Acp1 Low molecular weight phosphotyrosine protein phosphatase in Mus musculus (entries 1 to 208 of 416)

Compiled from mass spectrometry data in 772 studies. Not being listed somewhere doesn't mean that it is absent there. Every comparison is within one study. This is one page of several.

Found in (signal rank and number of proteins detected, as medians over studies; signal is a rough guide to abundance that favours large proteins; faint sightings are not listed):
  forearm bone | #250 of 6400 (1 study)
  pelvis | #240 of 6100 (1 study)
  late 1-cell embryo | #230 of 5200 (2 studies)
  cardiac outflow tract | #250 of 6200 (1 study)
  late 2-cell embryo | #240 of 5200 (2 studies, 230 to 240)
  MII oocytes | #250 of 5200 (3 studies, 250 to 530)
  pancreatic cancer cells | #330 of 7100 (1 study)
  calvaria | #310 of 4600 (1 study)
  small cell lung cancer cells | #380 of 5700 (1 study)
  femur | #310 of 3700 (2 studies, 220 to 400)
  neuroblastoma tumor | #480 of 8200 (2 studies, 310 to 650)
  small intestine | #460 of 6900 (1 study)
  oocytes | #310 of 2800 (6 studies, 250 to 540)
  mini-oocytes | #460 of 6000 (1 study)
  paw skin | #530 of 6900 (2 studies, 510 to 550)
  intestinal crypts | #420 of 4100 (1 study)
  Hepa 1-6 cells | #520 of 6100 (2 studies, 280 to 760)
  morula | #330 of 2400 (4 studies, 160 to 480)
  bone marrow | #450 of 4400 (4 studies, 400 to 840)
  soleus muscle | #440 of 4200 (7 studies, 320 to 550)
  8-cell embryo | #300 of 1900 (4 studies, 240 to 550)
  gastrocnemius muscle | #360 of 2700 (7 studies, 250 to 800)
  BV-2 cells | #530 of 6000 (5 studies, 350 to 1200)
  adipose tissue | #570 of 6500 (1 study)
  primary hepatocytes | #500 of 4900 (2 studies, 410 to 580)
  oocytes and preimplantation embryos | #360 of 2600 (1 study)
  jejunum | #530 of 5400 (3 studies, 450 to 720)
  sciatic nerve | #590 of 6400 (5 studies, 240 to 2200)
  gonadal adipose tissue | #600 of 6400 (1 study)
  4-cell embryo | #320 of 1700 (4 studies, 220 to 480)
  IMG microglial cells | #690 of 7700 (2 studies, 610 to 770)
  NSC-34 cells | #630 of 6300 (1 study)
  subcutaneous white adipose tissue | #630 of 6100 (3 studies, 580 to 1100)
  immortalized bone marrow-derived macrophages | #540 of 4400 (5 studies, 500 to 960)
  Paneth cells (Mus musculus with Salmonella enterica) | #550 of 4600 (1 study)
  brainstem | #580 of 5000 (2 studies, 520 to 630)
  rectus femoris muscle | #430 of 2700 (1 study)
  visceral adipose tissue | #660 of 6300 (2 studies, 310 to 1000)
  neural progenitor cells | #570 of 4600 (2 studies, 320 to 820)
  large intestine | #720 of 7300 (1 study)
  stomach | #750 of 7700 (3 studies, 640 to 1000)
  skeletal muscle | #490 of 3300 (13 studies, middle half 410 to 790)
  round spermatids | #670 of 6100 (2 studies, 430 to 910)
  subcutaneous adipose tissue | #680 of 6200 (2 studies, 390 to 970)
  full-grown oocytes | #500 of 3200 (2 studies, 460 to 530)
  GT1-7 cells | #540 of 3700 (1 study)
  metaphase II oocytes | #360 of 1600 (1 study)
  renal proximal tubule cells | #410 of 2000 (1 study)
  muscle-tendon junction | #530 of 3400 (1 study)
  lung adenocarcinoma cells | #680 of 5500 (1 study)
  embryonic cerebral cortex | #730 of 6200 (2 studies, 480 to 980)
  blastocyst | #600 of 4200 (5 studies, 260 to 1400)
  Paneth cells | #630 of 4600 (1 study)
  aorta | #590 of 4000 (4 studies, 350 to 900)
  2-cell embryo | #410 of 1800 (2 studies, 300 to 510)
  pancreatic beta cells | #500 of 2700 (2 studies, 410 to 590)
  hypothalamus | #690 of 5000 (8 studies, middle half 600 to 1200)
  CD4+ T cells | #770 of 6100 (9 studies, middle half 580 to 1800)
  pluripotent stem cells | #820 of 7000 (1 study)
  pancreas | #820 of 7000 (3 studies, 660 to 1100)
  mast cells | #810 of 6600 (1 study)
  hepatoma cells | #920 of 8600 (1 study)
  mammary tumor cells | #530 of 2800 (2 studies, 420 to 640)
  testis | #750 of 5500 (8 studies, middle half 680 to 980)
  3T3-L1 adipocytes | #550 of 3000 (1 study)
  AML12 cells | #750 of 5600 (2 studies, 490 to 1000)
  BMA3.1A7 cells | #760 of 5500 (1 study)
  Hoxb8 progenitor cells | #710 of 4800 (1 study)
  C2C12 myotubes | #630 of 3700 (4 studies, 140 to 1300)
  cortex | #670 of 4200 (3 studies, 230 to 1400)
  astrocytes | #860 of 6800 (2 studies, 770 to 940)
  plantaris muscle | #180 of 300 (1 study)
  left ventricle | #720 of 4800 (5 studies, 640 to 1400)
  calvarial osteoblasts | #730 of 4800 (1 study)
  embryo | #770 of 5400 (2 studies, 300 to 1200)
  dorsal root ganglion | #980 of 8800 (2 studies, 940 to 1000)
  spleen | #830 of 6300 (12 studies, middle half 470 to 1100)
  thoracic aorta | #700 of 4400 (2 studies, 520 to 880)
  right ventricle | #730 of 4800 (4 studies, 660 to 1400)
  1-cell embryo | #480 of 2000 (2 studies, 360 to 590)
  C2C12 cells | #900 of 7200 (1 study)
  RAW264.7 cells | #760 of 5100 (4 studies, 630 to 1700)
  gonadal white adipocytes | #930 of 7600 (1 study)
  iKras PDAC cells | #770 of 5100 (1 study)
  Neuro-2a cells | #650 of 3500 (3 studies, 380 to 880)
  CD8+ T cells | #890 of 6500 (15 studies, middle half 780 to 1700)
  pancreatic epithelial cells | #830 of 5400 (1 study)
  Pfa1 embryonic fibroblasts | #510 of 1900 (1 study)
  macrophages | #880 of 5500 (2 studies, 680 to 1100)
  primary neurons | #1100 of 9200 (1 study)
  retinal progenitor cells | #830 of 4700 (1 study)
  intestine | #950 of 6000 (4 studies, 630 to 1600)
  pancreatic islets | #940 of 5900 (5 studies, 370 to 1600)
  reticulocytes | #550 of 2000 (1 study)
  marginal zone B cells | #860 of 4900 (1 study)
  splenic marginal zone B cells | #860 of 4900 (1 study)
  hippocampal neurons | #1100 of 7300 (2 studies, 630 to 1500)
  germinal vesicle oocytes | #760 of 3800 (2 studies, 370 to 1200)
  hepatocytes | #790 of 3900 (3 studies, 600 to 2400)
  urine | #560 of 2000 (1 study)
  quadriceps muscle | #710 of 3100 (3 studies, 490 to 1100)
  J774A.1 cells | #980 of 5900 (1 study)
  tenocytes | #1000 of 6200 (1 study)
  Hoxb8-derived macrophages | #920 of 5100 (2 studies, 450 to 1400)
  hematopoietic progenitor cells | #1100 of 6600 (1 study)
  muscle | #770 of 3500 (2 studies, 730 to 810)
  cerebellum | #800 of 3600 (11 studies, middle half 680 to 1400)
  spermatocytes | #1100 of 7000 (1 study)
  liver | #930 of 4800 (87 studies, middle half 680 to 1400)
  tibialis anterior muscle | #590 of 1900 (4 studies, 370 to 770)
  γδT17 cells | #1000 of 6100 (1 study)
  Th17 cells | #910 of 4600 (2 studies, 790 to 1000)
  olfactory bulb | #980 of 5200 (2 studies, 730 to 1200)
  muscle stem cells | #1000 of 5900 (2 studies, 830 to 1200)
  CGR8 cells | #1100 of 6000 (1 study)
  Pfa1 cells | #870 of 4100 (1 study)
  cultured microglia | #1100 of 7000 (1 study)
  spinal cord | #780 of 3300 (6 studies, 340 to 1400)
  thymus | #1200 of 7800 (3 studies, 780 to 1600)
  microglia | #1000 of 5600 (10 studies, middle half 830 to 1300)
  nucleus accumbens | #540 of 1500 (3 studies, 410 to 910)
  embryonic fibroblasts | #990 of 5000 (25 studies, middle half 730 to 1400)
  neocortex | #1000 of 5100 (1 study)
  frontal cortex | #1000 of 5400 (2 studies, 710 to 1400)
  LM3 cells | #1100 of 5800 (1 study)
  blood plasma | #440 of 960 (5 studies, 380 to 610)
  tear fluid | #520 of 1300 (2 studies, 450 to 590)
  peritoneal macrophages | #1200 of 6800 (1 study)
  splenic red pulp macrophages | #1200 of 6400 (1 study)
  bone marrow neutrophils | #940 of 4000 (3 studies, 590 to 1800)
  lung | #1100 of 5000 (19 studies, middle half 600 to 1500)
  embryonic stem cells | #1100 of 5000 (25 studies, middle half 770 to 1400)
  glomerulus | #1100 of 5100 (4 studies, 430 to 2000)
  MH22a cells | #1200 of 6300 (1 study)
  activated B cells | #1300 of 7800 (2 studies, 1100 to 1600)
  brown adipose tissue | #1000 of 4500 (10 studies, middle half 850 to 1300)
  epididymal white adipose tissue | #1000 of 4800 (5 studies, 600 to 1300)
  brain | #1100 of 5000 (43 studies, middle half 730 to 1600)
  Renca cells | #460 of 920 (1 study)
  hippocampus | #990 of 4200 (37 studies, middle half 690 to 1500)
  dentate gyrus granule cell layer | #930 of 3700 (1 study)
  corpus callosum | #1100 of 5100 (2 studies, 950 to 1200)
  immortalized macrophages | #920 of 3400 (2 studies, 580 to 1300)
  MEF cells | #1100 of 5100 (1 study)
  NIH-3T3 cells | #1100 of 4600 (8 studies, middle half 680 to 1800)
  RAW264.7 cells (Mus musculus with Streptococcus suis) | #860 of 2800 (1 study)
  cerebral cortex | #1100 of 5000 (13 studies, middle half 720 to 1900)
  spinal cord macrophages | #1500 of 8400 (1 study)
  bEnd.3 cells | #1200 of 5300 (2 studies, 1100 to 1300)
  tail tendon | #790 of 2300 (1 study)
  sublingual gland | #1000 of 3900 (1 study)
  dentate gyrus | #1000 of 3800 (2 studies, 410 to 1600)
  MutuDC cells | #1300 of 6400 (1 study)
  pericytes | #1200 of 5000 (1 study)
  neural retina | #1300 of 6200 (2 studies, 640 to 2000)
  Ba/F3 cells | #1100 of 4300 (2 studies, 780 to 1400)
  leukemia stem cells | #1300 of 6100 (2 studies, 830 to 1800)
  cerebrospinal fluid | #740 of 1900 (3 studies, 370 to 780)
  cortical neurons | #1200 of 5200 (8 studies, middle half 760 to 1900)
  head | #1300 of 5800 (1 study)
  submandibular gland | #1100 of 3900 (1 study)
  bone marrow stromal cells | #480 of 800 (1 study)
  kidney | #1200 of 4900 (24 studies, middle half 920 to 1600)
  heart | #1000 of 3400 (36 studies, middle half 760 to 1400)
  hematopoietic stem cells | #1200 of 5100 (2 studies, 1100 to 1400)
  natural killer cells | #1200 of 4600 (2 studies, 480 to 1800)
  hippocampal CA pyramidal cell layer | #1100 of 3800 (1 study)
  cochlea | #620 of 1300 (1 study)
  spinal cord stem cell cultures | #1200 of 4900 (1 study)
  bone marrow-derived macrophages | #1100 of 4300 (12 studies, middle half 740 to 1800)
  small intestine epithelium | #1100 of 4200 (2 studies, 1100 to 1200)
  NCU10K cells | #1100 of 3600 (1 study)
  pre-B cells | #960 of 3000 (2 studies, 720 to 1200)
  left atrium | #1300 of 5300 (2 studies, 1100 to 1400)
  intestinal epithelial cells | #1500 of 7300 (1 study)
  neural stem cells | #1100 of 3600 (4 studies, 670 to 1400)
  cortical astrocytes | #1100 of 3900 (2 studies, 790 to 1400)
  ascites | #690 of 1500 (2 studies, 540 to 850)
  preosteoclasts | #1400 of 5600 (1 study)
  cytotoxic T cells | #1500 of 6600 (5 studies, 1400 to 1600)
  alveolar macrophages | #1200 of 4000 (1 study)
  retina | #1100 of 3800 (14 studies, middle half 830 to 1300)
  granulosa cells | #1000 of 3200 (1 study)
  striatum | #1400 of 5700 (7 studies, 700 to 2600)
  Hoxb8-derived neutrophils | #1200 of 3900 (1 study)
  spermatogonia | #1600 of 7300 (1 study)
  skin | #980 of 2700 (3 studies, 300 to 1000)
  blood progenitor cells | #1700 of 8300 (1 study)
  ovary | #1600 of 6900 (2 studies, 370 to 2800)
  aortic root | #950 of 2400 (1 study)
  lens | #1100 of 3100 (2 studies, 1000 to 1100)
  back skin | #1200 of 3600 (1 study)
  ventral tegmental area | #1100 of 3200 (1 study)
  triceps brachii muscle | #860 of 2000 (1 study)
  mIMCD-3 cells | #1400 of 5100 (2 studies, 1100 to 1700)
  primary myoblasts | #1400 of 5000 (2 studies, 320 to 2400)
  blood myeloid cells | #1500 of 6000 (1 study)
  bone marrow-derived macrophages (Mus musculus with Mycobacterium avium) | #920 of 2100 (1 study)
  brain endothelial cells | #1400 of 4900 (4 studies, 1200 to 1500)
  intestinal organoids | #1400 of 4600 (3 studies, 1000 to 1700)
  lung tumor | #1400 of 5000 (2 studies, 1300 to 1500)
  peritoneal mast cells | #1400 of 4700 (1 study)
  MIN6 cells | #1800 of 8300 (1 study)
  gastruloids | #1400 of 5000 (1 study)
  lens fiber cells | #980 of 2300 (1 study)
  heart infarct border zone | #1100 of 2900 (1 study)
  activated T cells | #980 of 2300 (1 study)
  reprogrammed hepatocytes | #1300 of 3800 (1 study)